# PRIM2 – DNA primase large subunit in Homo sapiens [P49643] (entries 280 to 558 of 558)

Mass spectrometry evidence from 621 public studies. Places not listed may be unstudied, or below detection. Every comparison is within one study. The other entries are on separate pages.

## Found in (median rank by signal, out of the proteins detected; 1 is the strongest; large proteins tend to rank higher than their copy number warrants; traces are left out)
- H4 cells  rank 3100 of 5100 (1 study)
- SCaBER cells  rank 3200 of 5400 (1 study)
- SK-MEL-239 cells  rank 2900 of 4700 (1 study)
- 2-cell embryo  rank 3400 of 6100 (1 study)
- osteoblasts  rank 3600 of 7100 (1 study)
- HFFF2 cells (Homo sapiens with Human betaherpesvirus 5)  rank 3600 of 6800 (1 study)
- MEL202 R625G-DEG cells  rank 3900 of 7900 (1 study)
- Calu-3 cells (Homo sapiens with Severe acute respiratory syndrome coronavirus 2)  rank 3800 of 7400 (2 studies, 3500 to 4000)
- SU.86.86 cells  rank 3900 of 7900 (1 study)
- VCaP cells  rank 3500 of 6300 (2 studies, 3300 to 3700)
- KBM-7 cells  rank 3800 of 7500 (1 study)
- iPSC-derived cardiomyocytes  rank 3500 of 6200 (3 studies, 1700 to 4700)
- urothelial cells (Homo sapiens with BK polyomavirus)  rank 3800 of 7500 (1 study)
- CD4+ CAR-T cells  rank 3200 of 5100 (1 study)
- JJN-3 cells  rank 4100 of 8400 (1 study)
- HCCLM3 cells  rank 3400 of 5800 (1 study)
- medulloblastoma  rank 3800 of 7200 (1 study)
- DKFZ-BT66 cells  rank 3400 of 5700 (1 study)
- 22Rv1 cells  rank 3500 of 6000 (5 studies, 2100 to 4400)
- HMy2.C1R cells  rank 4000 of 7700 (1 study)
- pluripotent stem cells  rank 3400 of 5600 (1 study)
- N/TERT keratinocytes  rank 3100 of 4700 (1 study)
- GSC456 glioblastoma stem cells  rank 3800 of 7000 (1 study)
- PSN1 cells  rank 4300 of 8900 (1 study)
- Calu-3 cells  rank 3900 of 7400 (1 study)
- MCF10A cells  rank 3900 of 7400 (3 studies, 3200 to 5100)
- MFM223 and MDA-MB-231 cells  rank 3800 of 6900 (1 study)
- urothelial cells  rank 4000 of 7500 (1 study)
- NIH:OVCAR-3 cells  rank 3200 of 4900 (1 study)
- pancreatic duct-like organoids  rank 3300 of 5000 (2 studies, 2500 to 4100)
- cultured breast cell line  rank 3900 of 6900 (1 study)
- TT cells  rank 4200 of 8100 (1 study)
- Hep3B2.1-7 cells  rank 3800 of 6600 (1 study)
- peripheral blood leukemia cells  rank 3500 of 5700 (2 studies, 3200 to 3900)
- NCI-H929 cells  rank 4300 of 8500 (1 study)
- lentoid bodies  rank 4400 of 8700 (1 study)
- BT-20 cells  rank 4300 of 8100 (1 study)
- THP-1 macrophages  rank 3400 of 5100 (2 studies, 3100 to 3700)
- A549-hACE2 cells (Homo sapiens with Severe acute respiratory syndrome coronavirus 2)  rank 3900 of 6700 (1 study)
- hTERT RPE-1 cells  rank 4300 of 7800 (2 studies, 4100 to 4400)
- pelvis  rank 3600 of 5400 (1 study)
- vertebra  rank 3700 of 5700 (1 study)
- fibroblasts (Homo sapiens with human cytomegalovirus)  rank 3900 of 6600 (1 study)
- gastric cancer cell lines  rank 4200 of 7500 (1 study)
- A549-hACE2 cells  rank 4000 of 6700 (1 study)
- pericytes (Homo sapiens with Human immunodeficiency virus 1 with Severe acute respiratory syndrome coronavirus 2)  rank 4000 of 6500 (1 study)
- neurons  rank 3800 of 5800 (1 study)
- cancer-associated fibroblasts  rank 4000 of 6400 (1 study)
- SK-BR-3 cells  rank 3800 of 5600 (1 study)
- RCC4 cells  rank 4000 of 6300 (1 study)
- A549-ACE2 cells (Homo sapiens with Severe acute respiratory syndrome-related coronavirus)  rank 3800 of 5700 (1 study)
- DU145 cells  rank 4000 of 6200 (2 studies, 3800 to 4200)
- LNCaP cells  rank 4200 of 6600 (3 studies, 2200 to 4300)
- HPAC cells  rank 4000 of 6100 (1 study)
- LS174T cells  rank 4100 of 6000 (1 study)
- pericytes (Homo sapiens with Severe acute respiratory syndrome coronavirus 2)  rank 4300 of 6500 (1 study)
- WM239A cells  rank 4500 of 7200 (1 study)
- mesenchymal stem cells  rank 4700 of 7500 (1 study)
- induced neurons  rank 4800 of 7800 (2 studies, 3300 to 6200)
- HFFF2 cells  rank 4400 of 6700 (1 study)
- KM12SM cells  rank 4400 of 6700 (1 study)
- fibroblasts (Homo sapiens with Human betaherpesvirus 5)  rank 4600 of 6900 (1 study)
- LPS141 cells  rank 4500 of 6600 (1 study)
- pericytes  rank 4500 of 6500 (1 study)
- iPSC-derived neuronal cells  rank 4900 of 7600 (1 study)
- colorectal tumor  rank 5000 of 8000 (2 studies, 3700 to 6300)
- patient-derived tumoroids  rank 4500 of 6600 (1 study)
- transplanted colon organoids  rank 4600 of 6700 (1 study)
- KM12C cells  rank 4600 of 6800 (1 study)
- iPSC-derived astrocytes (Homo sapiens with JC polyomavirus)  rank 4900 of 7600 (1 study)
- brain endothelial cells  rank 5500 of 8500 (1 study)
- ARPE-19 cells  rank 5800 of 8300 (1 study)
- aortic endothelial cells  rank 5900 of 8600 (1 study)
- ovarian tumor  rank 6200 of 8900 (1 study)

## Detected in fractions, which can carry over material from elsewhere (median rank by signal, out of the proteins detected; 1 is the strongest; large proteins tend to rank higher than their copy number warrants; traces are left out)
- naive pluripotent stem cells, chromatin  rank 610 of 5600 (1 study)
- K562 cells, NP-40-soluble fraction  rank 1200 of 5400 (1 study)
- IMR-90 cells, insoluble fraction  rank 1400 of 7300 (1 study)
- HEK293 cells, chromatin  rank 1300 of 4500 (1 study)
- fibroblasts, nucleus  rank 1700 of 6600 (1 study)
- fibroblasts, nucleus (Homo sapiens with Murine respirovirus)  rank 1800 of 6600 (1 study)

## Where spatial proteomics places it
- nucleus  NCI-H1568 cells, NCI-H1975 cells, NCI-H2009 cells, CFBE41o- cells
- nucleosol  HCC827 cells, MCF7 cells, NCI-H322 cells
- cytosol  HEK293 cells, A549 cells

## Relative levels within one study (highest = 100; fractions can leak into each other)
- LCC2 cells 100, MCF7 cells 90, HCC1954 cells 88, BT-549 cells 81, down to SK-BR-3 cells 55
- induced pluripotent stem cells 100, embryoid bodies 95, foreskin fibroblasts 54
- induced pluripotent stem cells 100, RKO cells 87, HT-29 cells 47
- embryonic stem cells 100, embryoid bodies 83, foreskin fibroblasts 53
- embryonic stem cells 100, embryoid bodies 69, foreskin fibroblasts 41
- U-937 cells 100, OCI-AML2 cells 96, PL-21 cells 88, HL-60 cells 88, down to ME-1 cells 37
- SH-4 cells 100, SK-MEL-1 cells 59, RPMI-7951 cells 51, G-361 cells 30, down to SK-MEL-3 cells 23
- KYSE-270 cells 100, COR-L24 cells 66, SU.86.86 cells 30, TT cells 25
- induced pluripotent stem cells 100, HUVEC 12, iPSC-derived endothelial cells 7
- HEK293T cells 100, HCT116 cells 83, U2OS cells 79, RPE1 cells 50
- HLE cells 100, PH5CH hepatocytes 96, HLF cells 67, PLC/PRF/5 cells 62, down to HuH-1 cells 38
- Panc 10.05 cells 100, PANC-1 cells 39, MIA PaCa-2 cells 33, SW1990 cells 24, down to AsPC-1 cells 7
- MCF7 cells 100, A549 cells 82, U2OS cells 78, GAMG cells 76, down to LNCaP cells 5
- PH5CH-LTm cells 100, PH5CM-LTb1 cells 97, HLE cells 89, PH5CH cells 85, down to HuH-1 cells 34
- fractions of HEK293T cells: whole 100, microsomes 66, REEP5-positive ER membrane vesicles 56

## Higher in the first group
- adrenocortical tumour vs normal adrenal tissue — adrenal gland tissue from children — 1.7-fold (n=32)
- EBV infection (2 days) vs uninfected — primary B cells isolated from human peripheral blood and cultured — 1.5-fold (n=3)
- EBV infection (4 days) vs uninfected — primary B cells isolated from human peripheral blood and cultured — 5.6-fold (n=3)
- EBV infection (7 days) vs uninfected — primary B cells isolated from human peripheral blood and cultured — 4.8-fold (n=3)
- EBV infection (14 days) vs uninfected — primary B cells isolated from human peripheral blood and cultured — 3.7-fold (n=3)
- EBV infection (28 days) vs uninfected — primary B cells isolated from human peripheral blood and cultured — 2.4-fold (n=3)
- ARDS vs healthy control — sorted CD14++CD16- classical blood monocytes of adults — 3.6-fold (n=4)
- colorectal cancer tumor vs adjacent normal tissue — colon tissue from colorectal cancer patients — 1.6-fold (n=45)
- heat shock vs control — crude chromatin fraction of human HEK293 cells — 2.8-fold (n=3)
- heat shock followed by recovery vs control — crude chromatin fraction of human HEK293 cells — 2.3-fold (n=3)
- HCMV infection (72 h) vs mock, in wild-type cells — human HFF-1 foreskin fibroblasts — 1.7-fold (n=4)
- iPSC 201B7 vs parental dermal fibroblasts — human induced pluripotent stem cells 201B7 vs human dermal fibroblasts HDF1388 in culture — 8.3-fold (n=3)
- day 14 of neuronal differentiation vs undifferentiated iPSCs — human KOLF2.1J iPSCs differentiated into neurons in culture — 1.8-fold (n=5)
- day 21 of neuronal differentiation vs undifferentiated iPSCs — human KOLF2.1J iPSCs differentiated into neurons in culture — 2.3-fold (n=5)
- day 28 of neuronal differentiation vs undifferentiated iPSCs — human KOLF2.1J iPSCs differentiated into neurons in culture — 5-fold (n=5)
- pitavastatin plus GGPP vs pitavastatin alone, in BRAF-inhibitor resistant cells — human K029A melanoma cells — 1.4-fold (n=3)
- squamous cell carcinoma vs adenocarcinoma — early-stage non-small cell lung cancer tumours — 1.5-fold (n=32)
- large cell carcinoma vs adenocarcinoma — early-stage non-small cell lung cancer tumours — 1.4-fold (n=22)
- large cell neuroendocrine carcinoma vs adenocarcinoma — early-stage non-small cell lung cancer tumours — 2.6-fold (n=10)
- day 10 vs day 1 of differentiation, with IGF1 — primary human myotubes differentiated in culture from skeletal muscle myoblasts in serum-free medium — 1.9-fold (n=4)
- 48 h after enzymatic dissociation vs undissociated monolayer — human induced pluripotent stem cell-derived retinal pigment epithelium monolayers — 4.5-fold (n=3)
- hTERT and SV40 large/small T immortalization vs parental cells — human TIG-3 diploid fibroblast lines — 2.8-fold (n=4)
- 32 °C vs 37 °C in CPSF6 knockdown cells — human U-2 OS osteosarcoma cells — 1.5-fold (n=4)
- CKD stage 3 vs healthy controls — urine of adult people — 3.2-fold (n=6)
- CKD stage 5 vs healthy controls — urine of adult people — 6.2-fold (n=6)
- CKD stage 5 vs CKD stage 1 — urine of adult people — 3.9-fold (n=9)

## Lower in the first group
- 6 Gy irradiation (48 h) vs untreated, in PBRM1 knockout cells — human 1BR3-hTERT immortalized fibroblasts — 3.8-fold (n=2)
- vemurafenib (24 h) vs untreated — human A375 melanoma cells — 1.9-fold (n=3)
- riboflavin-deficient vs 1 µM riboflavin medium, 96 h — human A375 melanoma cells — 1.8-fold (n=5)
- riboflavin-deficient vs 1 µM riboflavin medium, 144 h — human A375 melanoma cells — 2.6-fold (n=5)
- gefitinib (48 h) vs untreated, both with control siRNA — human A431 epidermoid carcinoma cells — 1.4-fold (n=3)
- bleomycin (60 ug/mL, 72 h) vs DMSO control — human A549 lung adenocarcinoma cells — 4-fold (n=5)
- dexamethasone (1 µM, 48 h) vs untreated — human A549 lung adenocarcinoma cells — 1.8-fold (n=4)
- influenza A virus infection (18 h) vs mock — human A549 cells — 1.6-fold (n=3)
- cisplatin vs dimethylformamide vehicle — human A549 lung carcinoma cells — 2.3-fold (n=5)
- LPS (24 h) vs untreated — differentiated polarized monolayers of human ARPE-19 cells — 1.3-fold (n=3)
- 20 µM E2 vs untreated — human BT474 breast cancer cells — 2.1-fold (n=4)
- tazemetostat vs DMSO, wild-type HIV-1 infection — human CD4+ T cells infected in vitro with wild-type HIV-1 — 2.6-fold (n=6)
- doxycycline-induced EWSR1-ERG knockdown vs untreated — human CHLA-25 Ewing sarcoma cells with doxycycline-inducible EWSR1-ERG shRNA — 1.5-fold (n=3)
- differentiated cells vs stem cells — differentiated epithelial cells of human colon organoids grown in vitro vs stem cells of human colon organoids grown in vitro — 1.8-fold (n=3)
- cortical organoids (IDMA medium) vs undifferentiated iPSCs — 10-week cortical organoids differentiated from human induced pluripotent stem cells vs human induced pluripotent stem cells (UCLiOO017-A-1 line) — quantified only in iPSC (n=3)
- p53 and p62 double knockdown vs control shRNA — cultured human cancer cells carrying mutant p53 R273H — 1.9-fold (n=2)
- covalent PIN1 inhibitor CL41 vs DMSO — cultured human cells — 1.4-fold (n=2)
- Torin plus ATR inhibitor vs Torin alone — cultured human cells (FamB set) — 1.4-fold (n=4)
- 14 days of differentiation (PBS) vs undifferentiated — human neural stem cells differentiated in culture for 14 days vs human neural stem cells in culture — 1.8-fold (n=3)
- embryoid body differentiation vs undifferentiated stem cells — embryoid bodies differentiated from human HS980 embryonic stem cells vs human HS980 embryonic stem cells — 1.4-fold (n=3)
- orthochromatic stage vs polychromatophilic stage — FACS-sorted erythroid cells from in vitro differentiation of human CD34+ hematopoietic stem and progenitor cells — 1.6-fold (n=4)
- YRDC knockdown vs control knockdown, both in high threonine medium — human GSC456 glioblastoma stem cells — 1.5-fold (n=4)
- chloroquine vs untreated — human Hap1 cells — 1.6-fold (n=2)
- chloroquine vs untreated, both DDI2 knockout — human Hap1 cells — 1.6-fold (n=2)
- gefitinib-resistant HCC827/GR vs parental HCC827 — human HCC827 lung adenocarcinoma cells — 5.4-fold (n=3)
- TGFB1 (10 ng/mL, 48 h) vs untreated — human HCCLM3 hepatocellular carcinoma cells — 2.1-fold (n=3)
- MRPS31 knockout vs wild type — human HEK293 cells — 2-fold (n=4)
- doxycycline induction of GFP-TDP-43 wild type vs uninduced — human HEK-293 cells with a doxycycline-inducible GFP-TDP-43 wild type transgene — 1.5-fold (n=4)
- cycloheximide (100 µg/ml, 24 h) vs DMSO — human HEK293 cells — 1.3-fold (n=3)
- DMAC1 knockout vs wild type — human HEK293T cells — 1.5-fold (n=3)
- narciclasine (24 h) vs DMSO — human HMC3 microglial cells — 1.8-fold (n=3)
- CD44 siRNA knockdown vs control — human Hs578T breast cancer cells — 1.4-fold (n=3)
- miR-940 overexpression vs control pre-miR transfection — human HT-1080 fibrosarcoma cells — 4.8-fold (n=4)
- PHD2 and GSTP1 double knockout vs control — human HT29 colorectal cancer cells — 2.5-fold (n=3)
- 10 µM DUBTAC A1 (48 h) vs DMSO — human Huh7 cells — 1.7-fold (n=3)
- dengue virus 2 infection vs mock, in empty-vector control cells — human Huh7.5 hepatoma cells transduced with lentivirus — 1.8-fold (n=5)
- replicative senescent vs proliferative — NP-40-insoluble fraction of human IMR90 lung fibroblasts — 2.5-fold (n=4)
- replicative senescent vs proliferative, both ATP-supplemented — NP-40-insoluble fraction of human IMR90 lung fibroblasts — 2.6-fold (n=4)
- replicative senescent vs proliferative — NP-40-soluble fraction of human IMR90 lung fibroblasts — 2.8-fold (n=4)
- replicative senescent vs proliferative, both ATP-supplemented — NP-40-soluble fraction of human IMR90 lung fibroblasts — 2.7-fold (n=4)
- replicative senescent vs proliferative — total lysate of human IMR90 lung fibroblasts — 2.5-fold (n=4)
- Inflachromene (5 days) vs untreated — proliferative early-passage human IMR90 lung fibroblasts — 15-fold (n=3)
- DMAG-17 (3 days) vs untreated — proliferative early-passage human IMR90 lung fibroblasts — 2.3-fold (n=3)
- serum starvation (0.01% FBS, 1 day) vs complete medium — proliferative early-passage human IMR90 lung fibroblasts — 6.4-fold (n=3)
- hydrogen peroxide (2 h, lysed 24 h later) vs untreated — proliferative early-passage human IMR90 lung fibroblasts — 2.1-fold (n=3)
- replicative senescence vs proliferative cells — human IMR90 lung fibroblasts — 1.9-fold (n=4)
- replicative senescence vs proliferative — human IMR90 lung fibroblasts — 1.6-fold (n=4)
- induced hepatocytes vs iPSCs, both control — induced hepatocytes differentiated from human iPSCs in culture vs human induced pluripotent stem cells — quantified only in iPSC control (n=5)
- Ngn2-induced neurons (18 days) vs hiPSCs — human hiPSC-derived Ngn2-induced neurons vs human hiPSCs — 17-fold (n=2)
- day 4 vs day 0 of neuronal differentiation — H9 human embryonic stem cells differentiating into induced neurons by NGN2 induction — 1.4-fold (n=2)
- day 6 vs day 0 of neuronal differentiation — H9 human embryonic stem cells differentiating into induced neurons by NGN2 induction — 1.3-fold (n=2)
- day 8 vs day 0 of neuronal differentiation — H9 human embryonic stem cells differentiating into induced neurons by NGN2 induction — 1.7-fold (n=2)
- day 10 vs day 0 of neuronal differentiation — H9 human embryonic stem cells differentiating into induced neurons by NGN2 induction — 1.9-fold (n=2)
- day 12 vs day 0 of neuronal differentiation — H9 human embryonic stem cells differentiating into induced neurons by NGN2 induction — 2.2-fold (n=2)
- day 40 neurons vs undifferentiated iPSCs — human iPSC-derived NGN2-induced glial-free excitatory neurons (igNeurons) differentiated from iPSCs — quantified only in iPSC day 0 (n=3)
- day 7 of neuronal induction vs undifferentiated iPSCs — human iPSC-derived cells carrying doxycycline-inducible NGN2, cultured feeder-free — 12-fold (n=3)
- day 14 of neuronal induction vs undifferentiated iPSCs — human iPSC-derived cells carrying doxycycline-inducible NGN2, cultured feeder-free — 4.6-fold (n=3)
- day 60 vs day 5 of maturation, wild type — human iPSC-derived cardiomyocytes — 7.9-fold (n=3)
- day 60 vs day 5 of maturation, cTnC D65A mutant — human iPSC-derived cardiomyocytes — 7.8-fold (n=3)
- iPSC-derived endothelial cells (day 21) vs undifferentiated iPSCs — human iPSC-derived endothelial cells vs human induced pluripotent stem cells — 15-fold (n=3)
- day 17 of differentiation vs day 0 — human induced pluripotent stem cells differentiated into keratinocytes in culture — 4.3-fold (n=5)
- day 7 of neuronal differentiation vs undifferentiated iPSCs — human KOLF2.1J iPSCs differentiated into neurons in culture — 6.8-fold (n=5)
- day 5 vs day 0 of doxycycline-induced NGN3 differentiation — human NGN3-inducible iPSC-derived neurons (NGN3m line) differentiated in culture — 3.8-fold (n=3)
- day 5 vs day 3 of doxycycline-induced NGN3 differentiation — human NGN3-inducible iPSC-derived neurons (NGN3m line) differentiated in culture — 2.5-fold (n=3)
- day 4 of differentiation vs day 0 iPSCs — human Ff-I01 iPSCs differentiated into hepatocyte-like cells in 2D culture — 2.3-fold (n=2)
- day 7 of differentiation vs day 0 iPSCs — human Ff-I01 iPSCs differentiated into hepatocyte-like cells in 2D culture — 3.6-fold (n=3)
- day 9 of differentiation vs day 0 iPSCs — human Ff-I01 iPSCs differentiated into hepatocyte-like cells in 2D culture — 3.8-fold (n=3)
- day 11 of differentiation vs day 0 iPSCs — human Ff-I01 iPSCs differentiated into hepatocyte-like cells in 2D culture — 5.3-fold (n=3); this study has 3 more such comparisons
- apical-out suspension culture vs Matrigel culture, both in differentiation medium for 6 days — human jejunal enteroids derived from adult stem cells — quantified only in Matrigel enteroids (n=4)
- pitavastatin (24 h) vs DMSO, in BRAF-inhibitor resistant cells — human K029A melanoma cells — 1.4-fold (n=3)
- PMA vs untreated, in SNORD98-inactivated cells — human K562 cells with SNORD98 gene inactivated — 1.8-fold (n=4)
- PMA vs untreated, in SNORD91A-inactivated cells — human K562 cells with SNORD91A gene inactivated — 2.9-fold (n=4)
- differentiation day 1 (24 h) vs proliferating myoblasts (day -1) — immortalized human KM155C25 skeletal muscle satellite cells — 1.6-fold (n=3)
- differentiation day 2 (48 h) vs proliferating myoblasts (day -1) — immortalized human KM155C25 skeletal muscle satellite cells — 2.2-fold (n=3)
- differentiation day 3 (72 h) vs proliferating myoblasts (day -1) — immortalized human KM155C25 skeletal muscle satellite cells — 2.4-fold (n=3)
- differentiation day 4 (96 h) vs proliferating myoblasts (day -1) — immortalized human KM155C25 skeletal muscle satellite cells — 2.5-fold (n=3)
- 10 nM R1881 vs ethanol vehicle — human LNCaP cells grown in charcoal-stripped serum medium — 3-fold (n=3)
- compound T (48 h) vs DMSO — human LNCaP cells — 1.6-fold (n=3)
- day 15 of differentiation vs day 0, wild type — human LUHMES cells differentiated towards neurons in culture — 7.8-fold (n=3)
- TGF-β1 (10 days) vs untreated — human MCF10A cells — 1.4-fold (n=2)
- STARD7 shRNA knockdown vs control shRNA — human MCF7 breast cancer cells — 1.9-fold (n=3)
- CD44 siRNA knockdown vs control — human MDA-MB-231 breast cancer cells — 1.4-fold (n=3)
- palbociclib (7 days) vs DMSO, in serum-containing medium — human MDA-MB-231 breast cancer cells — 3.3-fold (n=2)
- palbociclib (7 days) vs DMSO, serum-free medium for the last 24 h — human MDA-MB-231 breast cancer cells — 2.5-fold (n=3)
- TR-57 (150 nM, 48 h) vs DMSO vehicle — human MDA-MB-231 triple-negative breast cancer cells — 1.6-fold (n=11)
- doxycycline-induced CTTN knockdown vs uninduced — Mel-167 circulating melanoma tumor cell line with doxycycline-inducible CTTN shRNA — 1.8-fold (n=3)
- day 2 vs day 0 of adipogenic induction, no inhibitor — human mesenchymal stem cells during induced adipogenic differentiation — 2.2-fold (n=3)
- palbociclib (24 h) vs DMSO — human MM.1S multiple myeloma cells — 1.6-fold (n=2)
- YKL-06-102 (24 h) vs DMSO — human MM.1S multiple myeloma cells — 1.6-fold (n=2)
- PMA vs untreated — human MO3.13 oligodendroglial cell line — 2-fold (n=3)
- 100 nM crenolanib vs DMSO control — human MOLM-14 acute myeloid leukemia cells — 1.4-fold (n=3)
- crenolanib plus HPI-1 combination vs DMSO control — human MOLM-14 acute myeloid leukemia cells — 1.5-fold (n=3)
- ALKAL2 with lorlatinib vs ALKAL2 alone, 24 h — human NB1 neuroblastoma cells — 1.5-fold (n=2)
- IFN-γ (48 h) vs no IFN-γ, both with PTP4A1 siRNA — human NCI-H1944 lung adenocarcinoma cells — 1.4-fold (n=3)
- doxycycline-induced CDS2 knockout vs DMSO vehicle — human OMM2.5 uveal melanoma cells expressing Cas9 with a doxycycline-inducible CDS2 sgRNA — 2-fold (n=3)
- RMC-7977 (24 h) vs DMSO — human PANC-1 pancreatic cancer cells — 1.6-fold (n=3)
- RMC-7977 (168 h) vs DMSO — human PANC-1 pancreatic cancer cells — 2.6-fold (n=3)
- sotorasib (3 days) vs DMSO — human pancreatic ductal adenocarcinoma cells — 1.5-fold (n=3)
- sotorasib (5 days) vs DMSO — human pancreatic ductal adenocarcinoma cells — 1.8-fold (n=3)
- day 59 duct-like organoids vs day 13 pancreatic progenitors — pancreatic cells differentiated in vitro from human embryonic stem cell line HUES8 — 2.2-fold (n=3)
- compound T (48 h) vs DMSO — human PC3 cells — 1.8-fold (n=3)
- β-boswellic acid (50 µM, 48 h) vs untreated — human PC-3 prostate cancer cells — 3.2-fold (n=3)
- JNJ-64619178 plus indisulam (96 h) vs DMSO — human PSN1 pancreatic cancer cells — 1.5-fold (n=8)
- day 3 vs day 0 of neuronal induction, 2D culture — human ReNcell neural stem cells differentiated into neurons — 3.6-fold (n=2)
- day 8 vs day 0 of neuronal induction, 2D culture — human ReNcell neural stem cells differentiated into neurons — 6.8-fold (n=2)
- day 18 vs day 0 of neuronal induction, 2D culture — human ReNcell neural stem cells differentiated into neurons — 3.9-fold (n=2)
- CTCF degradation by IAA (24 h) vs untreated — human SEM B-cell acute lymphoblastic leukemia cells carrying an auxin-inducible degron on CTCF — 1.3-fold (n=3)
- CTCF degradation by IAA (48 h) vs untreated — human SEM B-cell acute lymphoblastic leukemia cells carrying an auxin-inducible degron on CTCF — 1.3-fold (n=3)
- retinoic acid (7 days) vs vehicle — human SH-SY5Y neuroblastoma cells — 5-fold (n=3)
- differentiated vs undifferentiated, wild type — human SH-SY5Y neuroblastoma cells — 1.6-fold (n=3)
- FT671 vs DMSO, undifferentiated — human SH-SY5Y neuroblastoma cells — 2.4-fold (n=3)
- retinoic acid then retinoic acid plus TPA in 10% FBS for 6 days vs undifferentiated — human SH-SY5Y neuroblastoma cells — 2.5-fold (n=3)
- differentiation for 10 days vs undifferentiated, wild type — human SH-SY5Y neuroblastoma cells — 6.4-fold (n=3)
- 500 nM decitabine vs untreated — human SKOV3-IP1 ovarian cancer cells — 1.5-fold (n=3)
- FB23-2 (8 µM, 24 h) vs DMSO — patient-derived SU-DIPGXIII diffuse midline glioma cells — 1.6-fold (n=3)
- hypoxia vs normoxia, both at pH 6.4 — human SW1222 colorectal cancer cells — 1.8-fold (n=3)
- acidic pH 6.4 vs pH 7.4, both in hypoxia — human SW1222 colorectal cancer cells — 2-fold (n=3)
- oxaliplatin vs untreated, both with OGT knockdown — human SW620 colorectal cancer cells — quantified only in siOGT (n=3)
- day 60 vs day 40 — intact dorsal forebrain-enriched telencephalic organoids grown from human H9 embryonic stem cells — 1.6-fold (n=3)
- PMA-differentiated M0 macrophages vs undifferentiated THP-1 monocytes — PMA-differentiated human THP-1 macrophages vs human THP-1 cells — 2.8-fold (n=3)
- 2% DMSO vs N2B27 medium without DMSO — human naive pluripotent stem cells differentiated in 2D culture toward trophectoderm — 1.8-fold
- Nutlin-3a (24 h) vs DMSO, in parental cells — human U2OS osteosarcoma cells — 2.3-fold (n=10)
- Nutlin-3a (24 h) vs DMSO, in RFX7 knock-out cells — human U2OS osteosarcoma cells — 2.6-fold (n=10)
- H2O2 (60 min) vs untreated — chromatin fraction of human U2OS cells — 1.8-fold (n=4)
- 1 mM glyoxal (48 h) vs untreated — primary human umbilical vein endothelial cells (HUVEC) — 2.4-fold (n=4)
- 1 mM glyoxal (48 h) vs untreated — primary human umbilical vein endothelial cells (HUVEC) cultured in vitro — 2.2-fold (n=4)
- 100 mM ethanol for 48 h vs untreated — human VL-17A cells (HepG2 derivative overexpressing alcohol dehydrogenase and CYP2E1) — 1.9-fold (n=5)
- TA shRNA knockdown vs no knockdown, both with doxycycline for 9 days — human WaGa Merkel cell carcinoma cells — 4.8-fold (n=3)
- TA shRNA knockdown vs wild type (10 days) — human WaGa Merkel cell carcinoma cells — 4.4-fold (n=3)

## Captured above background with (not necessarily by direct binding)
- ARNTL pull-down vs IgG, enzalutamide-resistant 42D cells — RIME pull-downs from human 42D enzalutamide-resistant prostate cancer cells — quantified only in ARNTL 42D (n=4)
- BirA*-FTO pull-down vs NLS-BirA* — streptavidin BioID pull-downs from human HEK293 T-REx Flp-In cells — 2.6-fold (n=4)
- EdU-biotin nascent DNA pull-down vs no biotin-azide control — nascent DNA iPOND pull-downs from human HCT116 cells — quantified only in untreated (n=3)
- SH-SZT2 pull-down (starved) vs SH-GFP pull-down — anti-Strep pull-downs from human HEK293 Flp-In T-REx cells inducibly expressing SH-tagged bait — quantified only in SZT2 starved (n=6)
- inactive ARL5A (T30N) bait vs BioID2 alone — NeutrAvidin pull-downs of biotinylated proteins from human HEK293T cells expressing mitochondria-targeted BioID2 fusions — 2.4-fold (n=3)
- SAD P protein wild-type pull-down vs negative control pull-down — pull-downs from human HEK293T cells — 38-fold (n=3)
- NS1 T585E-GFP pull-down vs GFP alone — anti-GFP pull-downs from human Hep3B hepatocellular carcinoma cells — quantified only in NS1 T585E-GFP (n=4)
- TurboID-TRIM52 pull-down vs TurboID-EGFP pull-down, both with epoxomicin — streptavidin pull-downs of biotinylated proteins from human RKO cells expressing TurboID-TRIM52 vs streptavidin pull-downs of biotinylated proteins from human RKO cells expressing TurboID-EGFP — 6-fold (n=3)

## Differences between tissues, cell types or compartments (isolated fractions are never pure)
- fibroblasts vs iPSCs — Homo sapiens — 1.9-fold lower (n=3)
- foreskin fibroblasts vs H9 embryonic stem cells — Homo sapiens — 1.8-fold lower (n=3)
- foreskin fibroblasts vs HS980 embryonic stem cells — Homo sapiens — 2.4-fold lower (n=3)
- immortalized HCMEC/D3 cells vs primary HBMVEC — Homo sapiens — 3-fold higher (n=3)
- nuclear fraction vs cytoplasmic fraction — Homo sapiens HEK293F cells — 1.8-fold higher (n=4)
- microsomes vs cell lysate — human HEK293T cells expressing cleavable epitope-tagged REEP5 — 1.6-fold lower (n=3)
- HepG2 cells vs PH5CH hepatocytes — Homo sapiens — 2.4-fold lower (n=3)
- HT-29 cells vs iPSCs — Homo sapiens — 2.1-fold lower (n=3)
- Huh-7 Lunet hepatoma cells vs HEK293 cells — Homo sapiens — 2.1-fold lower (n=4)
- HUVECs vs iPSCs — Homo sapiens — 6.7-fold lower (n=3)
- nucleus vs cytosol — human neural stem cells — 1.6-fold lower (n=4)
- hSYN1::dTomato+ neurons vs SOX2::EGFP+ progenitors at day 40 — Homo sapiens — 2.9-fold lower (n=3)
- hSYN1::dTomato+ neurons vs SOX2::EGFP+ progenitors at day 60 — Homo sapiens — 3-fold lower (n=3)
- hSYN1::dTomato+ neurons vs SOX2::EGFP+ progenitors at day 90 — Homo sapiens — 3.3-fold lower (n=3)
- hSYN1::dTomato+ neurons vs SOX2::EGFP+ progenitors at day 120 — Homo sapiens — 3.7-fold lower (n=3)

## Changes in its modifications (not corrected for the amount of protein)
- T470 phosphorylation (P49643): 30 min anti-IgM stimulation vs unstimulated, both with DMSO solvent — human BL-2 Burkitt lymphoma cells — 1.9-fold lower (n=2)
- T470 phosphorylation (P49643): 8 days vs 0 min of differentiation — human pluripotent stem cells differentiating into cerebral organoids — 1.4-fold lower (n=4)
- T470 phosphorylation (P49643): LB-100 (4 µM, 12 h) vs untreated — human SW-480 colorectal adenocarcinoma cells — 2.5-fold higher (n=4)